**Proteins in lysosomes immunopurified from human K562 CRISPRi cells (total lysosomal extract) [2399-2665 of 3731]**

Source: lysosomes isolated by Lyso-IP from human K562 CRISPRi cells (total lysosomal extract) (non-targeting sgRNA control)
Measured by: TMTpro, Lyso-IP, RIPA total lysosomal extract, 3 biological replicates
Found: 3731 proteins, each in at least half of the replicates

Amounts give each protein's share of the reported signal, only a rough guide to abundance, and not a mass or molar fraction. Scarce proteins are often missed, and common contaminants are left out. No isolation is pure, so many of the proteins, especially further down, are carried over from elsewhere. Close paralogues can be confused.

Gene	Accession	Description	Abundance (ppm)	Annotated in
SARNP	P82979	SAP domain-containing ribonucleoprotein	41	nucleus
TMEM59	Q9BXS4	Transmembrane protein 59	41	late endosome membrane and lysosome
MFAP1	P55081	Microfibrillar-associated protein 1	41	nucleus
NSRP1	Q9H0G5	Nuclear speckle splicing regulatory protein 1	40	nucleus
TFB1M	Q8WVM0	Dimethyladenosine transferase 1, mitochondrial	40	mitochondrion
PPP6C	O00743	Serine/threonine-protein phosphatase 6 catalytic subunit	40	mitochondrion and cytoplasm
MFSD8	Q8NHS3	Major facilitator superfamily domain-containing protein 8	40	endosome membrane and lysosome
MAP2K1	Q02750	Dual specificity mitogen-activated protein kinase kinase 1	40	cytoplasm and cytoskeleton
KDM2A	Q9Y2K7	Lysine-specific demethylase 2A	40	nucleus and nucleoplasm
RAB24	Q969Q5	Ras-related protein Rab-24	40	cytoplasm and cytosol
IL13RA1	P78552	Interleukin-13 receptor subunit alpha-1	40	membrane
PKP4	Q99569	Plakophilin-4	40	cell junction and desmosome
DEPDC1	Q5TB30	DEP domain-containing protein 1A	40	nucleus
DNPH1	O43598	5-hydroxymethyl-dUMP N-hydrolase	40	cytoplasm and nucleus
RALBP1	Q15311	RalA-binding protein 1	40	cell membrane and cytoplasm
DPAGT1	Q9H3H5	UDP-N-acetylglucosamine--dolichyl-phosphate N-acetylglucosaminephosphotransferase	40	endoplasmic reticulum
PTRHD1	Q6GMV3	Putative peptidyl-tRNA hydrolase PTRHD1	40	
WASHC2A	Q641Q2	WASH complex subunit 2A	40	early endosome membrane and cell membrane
CDV3	Q9UKY7	Protein CDV3 homolog	40	cytoplasm
SDC4	P31431	Syndecan-4	40	membrane and secreted
SET	Q01105	Protein SET	40	cytoplasm and cytosol
GTF2H3	Q13889	General transcription factor IIH subunit 3	39	nucleus
CAPN2	P17655	Calpain-2 catalytic subunit	39	cytoplasm and cell membrane
TMSB10	P63313	Thymosin beta-10	39	cytoplasm and cytoskeleton
SPAST	Q9UBP0	Spastin	39	membrane and endoplasmic reticulum
HRC	P23327	Sarcoplasmic reticulum histidine-rich calcium-binding protein	39	sarcoplasmic reticulum lumen
MRPS35	P82673	Small ribosomal subunit protein mS35	39	mitochondrion
GSPT1	P15170	Eukaryotic peptide chain release factor GTP-binding subunit ERF3A	39	
GLS	O94925	Glutaminase kidney isoform, mitochondrial	39	mitochondrion and cytoplasm
CC2D1A	Q6P1N0	Coiled-coil and C2 domain-containing protein 1A	39	cytoplasm and nucleus
FOXRED1	Q96CU9	FAD-dependent oxidoreductase domain-containing protein 1	39	mitochondrion
CYBRD1	Q53TN4	Plasma membrane ascorbate-dependent reductase CYBRD1	39	cell membrane and apical cell membrane
DUSP11	O75319	RNA/RNP complex-1-interacting phosphatase	39	nucleus
MRPS2	Q9Y399	Small ribosomal subunit protein uS2m	39	mitochondrion
DDR1	Q08345	Epithelial discoidin domain-containing receptor 1	39	cell membrane and secreted
RPS10	P46783	Small ribosomal subunit protein eS10	39	cytoplasm and nucleus
RSPRY1	Q96DX4	RING finger and SPRY domain-containing protein 1	39	secreted
MAPK3	P27361	Mitogen-activated protein kinase 3	39	cytoplasm and nucleus
UPF3A	Q9H1J1	Regulator of nonsense transcripts 3A	39	nucleus and cytoplasm
ACOT8	O14734	Acyl-coenzyme A thioesterase 8	39	peroxisome
YIPF6	Q96EC8	Protein YIPF6	39	Golgi
TST	Q16762	Thiosulfate sulfurtransferase	39	mitochondrion
MAP2K2	P36507	Dual specificity mitogen-activated protein kinase kinase 2	38	cytoplasm and membrane
VSIR	Q9H7M9	V-type immunoglobulin domain-containing suppressor of T-cell activation	38	cell membrane
MARK2	Q7KZI7	Serine/threonine-protein kinase MARK2	38	cell membrane and cytoplasm
ANO6	Q4KMQ2	Anoctamin-6	38	cell membrane
KCNH2	Q12809	Voltage-gated inwardly rectifying potassium channel KCNH2	38	cell membrane
RBM23	Q86U06	Probable RNA-binding protein 23	38	nucleus
RAC1	P63000	Ras-related C3 botulinum toxin substrate 1	38	cell membrane and melanosome
MAP4K4	O95819	Mitogen-activated protein kinase kinase kinase kinase 4	38	cytoplasm
HUWE1	Q7Z6Z7	E3 ubiquitin-protein ligase HUWE1	38	cytoplasm and nucleus
PDLIM5	Q96HC4	PDZ and LIM domain protein 5	38	postsynaptic density and presynapse
DCTN4	Q9UJW0	Dynactin subunit 4	38	cytoplasm and cytoskeleton
RFC4	P35249	Replication factor C subunit 4	38	nucleus
IGFBP4	P22692	Insulin-like growth factor-binding protein 4	38	secreted
RPAP3	Q9H6T3	RNA polymerase II-associated protein 3	38	
GINM1	Q9NU53	Glycoprotein integral membrane protein 1	38	membrane
MRPL13	Q9BYD1	Large ribosomal subunit protein uL13m	38	mitochondrion
PAK2	Q13177	Serine/threonine-protein kinase PAK 2	37	cytoplasm and nucleus
LIN7A	O14910	Protein lin-7 homolog A	37	cell membrane and basolateral cell membrane
SIL1	Q9H173	Nucleotide exchange factor SIL1	37	endoplasmic reticulum
WBP2	Q969T9	WW domain-binding protein 2	37	cytoplasm and nucleus
CD36	P16671	Platelet glycoprotein 4	37	cell membrane and membrane raft
VPS4B	O75351	Vacuolar protein sorting-associated protein 4B	37	late endosome membrane
RNASEH2A	O75792	Ribonuclease H2 subunit A	37	nucleus
NUP58	Q9BVL2	Nucleoporin p58/p45	37	nucleus and nuclear pore complex
PCBP4	P57723	Poly(rC)-binding protein 4	37	cytoplasm
TNIP1	Q15025	TNFAIP3-interacting protein 1	37	cytoplasm and nucleus
VPS52	Q8N1B4	Vacuolar protein sorting-associated protein 52 homolog	37	Golgi and endosome membrane
NANS	Q9NR45	N-acetylneuraminate-9-phosphate synthase	37	
NDUFB8	O95169	NADH dehydrogenase [ubiquinone] 1 beta subcomplex subunit 8, mitochondrial	37	mitochondrion
TFPI	P10646	Tissue factor pathway inhibitor	37	secreted and microsome membrane
PIP4K2B	P78356	Phosphatidylinositol 5-phosphate 4-kinase type-2 beta	37	endoplasmic reticulum and cell membrane
DDX6	P26196	Probable ATP-dependent RNA helicase DDX6	37	cytoplasm and p-body
IK	Q13123	Protein Red	37	nucleus and nucleoplasm
REEP3	Q6NUK4	Receptor expression-enhancing protein 3	37	endoplasmic reticulum
DDRGK1	Q96HY6	DDRGK domain-containing protein 1	37	endoplasmic reticulum
LSM14A	Q8ND56	Protein LSM14 homolog A	37	cytoplasm and p-body
RABL3	Q5HYI8	Rab-like protein 3	36	
STX10	O60499	Syntaxin-10	36	Golgi
GRPEL2	Q8TAA5	GrpE protein homolog 2, mitochondrial	36	mitochondrion
STX17	P56962	Syntaxin-17	36	endoplasmic reticulum and smooth endoplasmic reticulum membrane
CD58	P19256	Lymphocyte function-associated antigen 3	36	cell membrane
ZDHHC13	Q8IUH4	Palmitoyltransferase ZDHHC13	36	Golgi and cytoplasmic vesicle membrane
NT5C	Q8TCD5	5'(3')-deoxyribonucleotidase, cytosolic type	36	cytoplasm
PCYOX1L	Q8NBM8	Prenylcysteine oxidase 1-like	36	secreted
GALE	Q14376	UDP-glucose 4-epimerase	36	
SPTBN2	O15020	Spectrin beta chain, non-erythrocytic 2	36	cytoplasm and cytoskeleton
MAGEB2	O15479	Melanoma-associated antigen B2	36	
LTA4H	P09960	Leukotriene A-4 hydrolase	36	cytoplasm
FKBP1A	P62942	Peptidyl-prolyl cis-trans isomerase FKBP1A	36	cytoplasm and cytosol
CHAF1A	Q13111	Chromatin assembly factor 1 subunit A	36	nucleus
ADD3	Q9UEY8	Gamma-adducin	36	cytoplasm and cytoskeleton
TRIM25	Q14258	E3 ubiquitin/ISG15 ligase TRIM25	36	cytoplasm and stress granule
RAD23B	P54727	UV excision repair protein RAD23 homolog B	36	nucleus and cytoplasm
ARPC1B	O15143	Actin-related protein 2/3 complex subunit 1B	36	cytoplasm and cytoskeleton
SMIM12	Q96EX1	Small integral membrane protein 12	36	membrane
GAR1	Q9NY12	H/ACA ribonucleoprotein complex subunit 1	36	nucleus and nucleolus
ELMOD2	Q8IZ81	ELMO domain-containing protein 2	36	
GCDH	Q92947	Glutaryl-CoA dehydrogenase, mitochondrial	36	mitochondrion
CDC16	Q13042	Cell division cycle protein 16 homolog	36	cytoplasm and cytoskeleton
SQLE	Q14534	Squalene monooxygenase	36	microsome membrane and endoplasmic reticulum
RPS6KA1	Q15418	Ribosomal protein S6 kinase alpha-1	36	nucleus and cytoplasm
ACYP1	P07311	Acylphosphatase-1	36	
SNRPE	P62304	Small nuclear ribonucleoprotein E	35	cytoplasm and cytosol
JAGN1	Q8N5M9	Protein jagunal homolog 1	35	endoplasmic reticulum
RAB4A	P20338	Ras-related protein Rab-4A	35	membrane and cytoplasm
CTPS1	P17812	CTP synthase 1	35	cytoplasm and cytosol
CFAP298	P57076	Cilia- and flagella-associated protein 298	35	cytoplasm and cytoskeleton
RARS2	Q5T160	Probable arginine--tRNA ligase, mitochondrial	35	mitochondrion
ARHGAP1	Q07960	Rho GTPase-activating protein 1	35	cytoplasm
ASTE1	Q2TB18	Single-strand DNA endonuclease ASTE1	35	
EIF3F	O00303	Eukaryotic translation initiation factor 3 subunit F	35	cytoplasm
WASHC4	Q2M389	WASH complex subunit 4	35	early endosome
ETFDH	Q16134	Electron transfer flavoprotein-ubiquinone oxidoreductase, mitochondrial	35	mitochondrion
CNDP2	Q96KP4	Cytosolic non-specific dipeptidase	35	cytoplasm
CDCA3	Q99618	Cell division cycle-associated protein 3	35	cytoplasm and cytosol
PARVB	Q9HBI1	Beta-parvin	35	cell junction and focal adhesion
EFCAB14	O75071	EF-hand calcium-binding domain-containing protein 14	35	
SAV1	Q9H4B6	Protein salvador homolog 1	35	nucleus and cytoplasm
KLF1	Q13351	Krueppel-like factor 1	35	nucleus
NPC1L1	Q9UHC9	NPC1-like intracellular cholesterol transporter 1	35	apical cell membrane and cell membrane
MICA	Q29983	MHC class I polypeptide-related sequence A	35	cell membrane and cytoplasm
TMEM230	Q96A57	Transmembrane protein 230	35	membrane and Golgi
CKS1B	P61024	Cyclin-dependent kinases regulatory subunit 1	35	
SVIP	Q8NHG7	Small VCP/p97-interacting protein	35	membrane and smooth endoplasmic reticulum membrane
MRPS26	Q9BYN8	Small ribosomal subunit protein mS26	35	mitochondrion
MCCC2	Q9HCC0	Methylcrotonoyl-CoA carboxylase beta chain, mitochondrial	35	mitochondrion
C17orf75	Q9HAS0	Protein Njmu-R1	35	Golgi and cytoplasmic vesicle
CNNM4	Q6P4Q7	Metal transporter CNNM4	35	cell membrane
PKMYT1	Q99640	Membrane-associated tyrosine- and threonine-specific cdc2-inhibitory kinase	35	endoplasmic reticulum and Golgi
PRG2	P13727	Bone marrow proteoglycan	35	secreted and cytoplasmic vesicle
MTMR9	Q96QG7	Myotubularin-related protein 9	35	cytoplasm and cell projection
BAG5	Q9UL15	BAG family molecular chaperone regulator 5	35	
PRPF4	O43172	U4/U6 small nuclear ribonucleoprotein Prp4	34	nucleus
SERPINF1	P36955	Pigment epithelium-derived factor	34	secreted and melanosome
CHD1	O14646	Chromodomain-helicase-DNA-binding protein 1	34	nucleus and cytoplasm
KDELR1	P24390	ER lumen protein-retaining receptor 1	34	Golgi and cytoplasmic vesicle
NOB1	Q9ULX3	RNA-binding protein NOB1	34	nucleus
NUP37	Q8NFH4	Nucleoporin Nup37	34	chromosome and centromere
SLC9A1	P19634	Sodium/hydrogen exchanger 1	34	cell membrane and basolateral cell membrane
ATXN2L	Q8WWM7	Ataxin-2-like protein	34	membrane and cytoplasm
FAM3A	P98173	Protein FAM3A	34	secreted
PFKL	P17858	ATP-dependent 6-phosphofructokinase, liver type	34	cytoplasm
MVB12A	Q96EY5	Multivesicular body subunit 12A	34	cytoplasm and nucleus
MAD2L1	Q13257	Mitotic spindle assembly checkpoint protein MAD2A	34	nucleus and chromosome
TAOK1	Q7L7X3	Serine/threonine-protein kinase TAO1	34	cytoplasm
ADK	P55263	Adenosine kinase	34	nucleus and cytoplasm
CMTM3	Q96MX0	CKLF-like MARVEL transmembrane domain-containing protein 3	34	membrane
PIGK	Q92643	GPI-anchor transamidase	34	endoplasmic reticulum
STX2	P32856	Syntaxin-2	34	membrane
TMEM123	Q8N131	Porimin	34	membrane
VPS28	Q9UK41	Vacuolar protein sorting-associated protein 28 homolog	34	cell membrane and late endosome membrane
TSPAN13	O95857	Tetraspanin-13	33	membrane
IPO4	Q8TEX9	Importin-4	33	cytoplasm and nucleus
PACSIN3	Q9UKS6	Protein kinase C and casein kinase substrate in neurons protein 3	33	cytoplasm and cell membrane
KCNK5	O95279	Potassium channel subfamily K member 5	33	membrane
SPPL2A	Q8TCT8	Signal peptide peptidase-like 2A	33	late endosome membrane and lysosome
SNRPB2	P08579	U2 small nuclear ribonucleoprotein B''	33	nucleus
RHOBTB3	O94955	Rho-related BTB domain-containing protein 3	33	Golgi
ITFG1	Q8TB96	T-cell immunomodulatory protein	33	secreted and membrane
TMEM268	Q5VZI3	Transmembrane protein 268	33	cell membrane
CPNE3	O75131	Copine-3	33	nucleus and cytoplasm
DNAJC2	Q99543	DnaJ homolog subfamily C member 2	33	nucleus and cytoplasm
CYB5R1	Q9UHQ9	NADH-cytochrome b5 reductase 1	33	membrane
CCAR2	Q8N163	Cell cycle and apoptosis regulator protein 2	33	nucleus and cytoplasm
USP3	Q9Y6I4	Ubiquitin carboxyl-terminal hydrolase 3	33	nucleus and cytoplasm
DOK1	Q99704	Docking protein 1	33	cytoplasm and nucleus
CCDC8	Q9H0W5	Coiled-coil domain-containing protein 8	33	cytoplasm and cytoskeleton
ACOT7	O00154	Cytosolic acyl coenzyme A thioester hydrolase	33	cytoplasm and cytosol
LANCL1	O43813	Glutathione S-transferase LANCL1	33	cytoplasm and cell membrane
AKAP8L	Q9ULX6	A-kinase anchor protein 8-like	33	nucleus and pml body
CCNK	O75909	Cyclin-K	33	nucleus
CDK5RAP1	Q96SZ6	Mitochondrial tRNA methylthiotransferase CDK5RAP1	33	mitochondrion
EXTL2	Q9UBQ6	Exostosin-like 2	33	endoplasmic reticulum and secreted
SARS2	Q9NP81	Serine--tRNA ligase, mitochondrial	32	mitochondrion
SUB1	P53999	Activated RNA polymerase II transcriptional coactivator p15	32	nucleus
LRP6	O75581	Low-density lipoprotein receptor-related protein 6	32	cell membrane and endoplasmic reticulum
GSPT2	Q8IYD1	Eukaryotic peptide chain release factor GTP-binding subunit ERF3B	32	cytoplasm
MCTS1	Q9ULC4	Malignant T-cell-amplified sequence 1	32	cytoplasm
PTRH1	Q86Y79	Peptidyl-tRNA hydrolase	32	
UBTF	P17480	Nucleolar transcription factor 1	32	nucleus and nucleolus
AKR1A1	P14550	Aldo-keto reductase family 1 member A1	32	cytoplasm and cytosol
MRPS17	Q9Y2R5	Small ribosomal subunit protein uS17m	32	mitochondrion
HEXIM1	O94992	Protein HEXIM1	32	nucleus and cytoplasm
ACIN1	Q9UKV3	Apoptotic chromatin condensation inducer in the nucleus	32	nucleus and nucleoplasm
RCC1L	Q96I51	RCC1-like G exchanging factor-like protein	32	mitochondrion
PFDN4	Q9NQP4	Prefoldin subunit 4	32	nucleus and cytoplasm
HAX1	O00165	HCLS1-associated protein X-1	32	mitochondrion and endoplasmic reticulum
GP1BB	P13224	Platelet glycoprotein Ib beta chain	32	membrane
LSM8	O95777	U6 snRNA-associated Sm-like protein LSm8	32	nucleus
CCAR1	Q8IX12	Cell division cycle and apoptosis regulator protein 1	32	cytoplasm and perinuclear region
DCXR	Q7Z4W1	L-xylulose reductase	32	membrane
B3GALT6	Q96L58	Beta-1,3-galactosyltransferase 6	32	Golgi
SLC16A9	Q7RTY1	Monocarboxylate transporter 9	32	cell membrane
MRPS14	O60783	Small ribosomal subunit protein uS14m	32	mitochondrion
KIFC1	Q9BW19	Kinesin-like protein KIFC1	32	nucleus and cytoplasm
PPP6R3	Q5H9R7	Serine/threonine-protein phosphatase 6 regulatory subunit 3	32	cytoplasm and nucleus
ANAPC7	Q9UJX3	Anaphase-promoting complex subunit 7	32	cytoplasm and cytoskeleton
METTL13	Q8N6R0	eEF1A lysine and N-terminal methyltransferase	32	cytoplasm and nucleus
TOR1AIP1	Q5JTV8	Torsin-1A-interacting protein 1	32	nucleus
TRIM32	Q13049	E3 ubiquitin-protein ligase TRIM32	32	cytoplasm and mitochondrion
GCLM	P48507	Glutamate--cysteine ligase regulatory subunit	32	
F2R	P25116	Proteinase-activated receptor 1	32	cell membrane
LIN28B	Q6ZN17	Protein lin-28 homolog B	32	nucleus and nucleolus
WDR77	Q9BQA1	Methylosome protein WDR77	32	nucleus and cytoplasm
ZDHHC2	Q9UIJ5	Palmitoyltransferase ZDHHC2	31	postsynaptic density and postsynaptic recycling endosome membrane
MIB1	Q86YT6	E3 ubiquitin-protein ligase MIB1	31	cytoplasm and cytoskeleton
WDR44	Q5JSH3	WD repeat-containing protein 44	31	cytoplasm and cytosol
ALDH4A1	P30038	Delta-1-pyrroline-5-carboxylate dehydrogenase, mitochondrial	31	mitochondrion
ASH2L	Q9UBL3	Set1/Ash2 histone methyltransferase complex subunit ASH2	31	nucleus
KLC2	Q9H0B6	Kinesin light chain 2	31	cytoplasm and cytoskeleton
JAG2	Q9Y219	Protein jagged-2	31	membrane
KIF11	P52732	Kinesin-like protein KIF11	31	cytoplasm and cytoskeleton
TARS2	Q9BW92	Threonine--tRNA ligase, mitochondrial	31	mitochondrion
TRIP6	Q15654	Thyroid receptor-interacting protein 6	31	cytoplasm and cytoskeleton
ORAI1	Q96D31	Calcium release-activated calcium channel protein 1	31	cell membrane and basolateral cell membrane
ADCY7	P51828	Adenylate cyclase type 7	31	membrane
NHP2	Q9NX24	H/ACA ribonucleoprotein complex subunit 2	31	nucleus and nucleolus
RAB8B	Q92930	Ras-related protein Rab-8B	31	cell membrane and cytoplasmic vesicle
METTL8	Q9H825	tRNA N(3)-cytidine methyltransferase METTL8, mitochondrial	31	mitochondrion
BYSL	Q13895	Bystin	31	cytoplasm and nucleus
PRKAB1	Q9Y478	5'-AMP-activated protein kinase subunit beta-1	31	
PPP1CB	P62140	Serine/threonine-protein phosphatase PP1-beta catalytic subunit	31	cytoplasm and nucleus
IDUA	P35475	Alpha-L-iduronidase	31	lysosome
PIBF1	Q8WXW3	Progesterone-induced-blocking factor 1	31	cytoplasm and cytoskeleton
VANGL2	Q9ULK5	Vang-like protein 2	30	cell membrane
PAAT	Q9H8K7	ATPase PAAT	30	cytoplasm and mitochondrion
CA8	P35219	Carbonic anhydrase-related protein	30	
DCAF7	P61962	DDB1- and CUL4-associated factor 7	30	cytoplasm and nucleus
FMNL3	Q8IVF7	Formin-like protein 3	30	cytoplasm and cell membrane
DUT	P33316	Deoxyuridine 5'-triphosphate nucleotidohydrolase, mitochondrial	30	nucleus and mitochondrion
GOPC	Q9HD26	Golgi-associated PDZ and coiled-coil motif-containing protein	30	cytoplasm and Golgi
LRP8	Q14114	Low-density lipoprotein receptor-related protein 8	30	cell membrane and secreted
MARK3	P27448	MAP/microtubule affinity-regulating kinase 3	30	cell membrane and cell projection
QRSL1	Q9H0R6	Glutamyl-tRNA(Gln) amidotransferase subunit A, mitochondrial	30	mitochondrion
LZTR1	Q8N653	Leucine-zipper-like transcriptional regulator 1	30	endomembrane system and recycling endosome
KDSR	Q06136	3-ketodihydrosphingosine reductase	30	endoplasmic reticulum
DBNL	Q9UJU6	Drebrin-like protein	30	cytoplasm and cytoskeleton
UTP3	Q9NQZ2	Something about silencing protein 10	30	nucleus and nucleolus
COLGALT2	Q8IYK4	Procollagen galactosyltransferase 2	30	endoplasmic reticulum
MAGI1	Q96QZ7	Membrane-associated guanylate kinase, WW and PDZ domain-containing protein 1	30	cell junction and tight junction
INPP5K	Q9BT40	Inositol polyphosphate 5-phosphatase K	30	endoplasmic reticulum and cytoplasm
COPZ1	P61923	Coatomer subunit zeta-1	30	cytoplasm and Golgi
OXNAD1	Q96HP4	Oxidoreductase NAD-binding domain-containing protein 1	30	
RAVER1	Q8IY67	Ribonucleoprotein PTB-binding 1	30	nucleus and cytoplasm
HIBADH	P31937	3-hydroxyisobutyrate dehydrogenase, mitochondrial	30	mitochondrion
PRRC2A	P48634	Protein PRRC2A	30	cytoplasm and nucleus
SSX2IP	Q9Y2D8	Afadin- and alpha-actinin-binding protein	30	cell junction and adherens junction
CAB39	Q9Y376	Calcium-binding protein 39	30	cytoplasm
POLR2B	P30876	DNA-directed RNA polymerase II subunit RPB2	29	nucleus
OTUB1	Q96FW1	Ubiquitin thioesterase OTUB1	29	cytoplasm
POLRMT	O00411	DNA-directed RNA polymerase, mitochondrial	29	mitochondrion
FAM91A1	Q658Y4	Protein FAM91A1	29	Golgi and cytoplasmic vesicle
PSMA6	P60900	Proteasome subunit alpha type-6	29	cytoplasm and nucleus
HDHD5	Q9BXW7	Haloacid dehalogenase-like hydrolase domain-containing 5	29	
DSTN	P60981	Destrin	29	
GLMP	Q8WWB7	Glycosylated lysosomal membrane protein	29	lysosome
COPS2	P61201	COP9 signalosome complex subunit 2	29	cytoplasm and nucleus
MARCHF8	Q5T0T0	E3 ubiquitin-protein ligase MARCHF8	29	Golgi and endoplasmic reticulum
TTYH2	Q9BSA4	Protein tweety homolog 2	29	cell membrane
ATP6V1F	Q16864	V-type proton ATPase subunit F	29	cytoplasmic vesicle and secretory vesicle
LEPROT	O15243	Leptin receptor gene-related protein	29	Golgi and endosome membrane
ZDHHC14	Q8IZN3	Palmitoyltransferase ZDHHC14	29	endoplasmic reticulum and Golgi
LPCAT2	Q7L5N7	Lysophosphatidylcholine acyltransferase 2	29	endoplasmic reticulum and Golgi
NDC1	Q9BTX1	Nucleoporin NDC1	29	nucleus and nuclear pore complex
LGMN	Q99538	Legumain	29	lysosome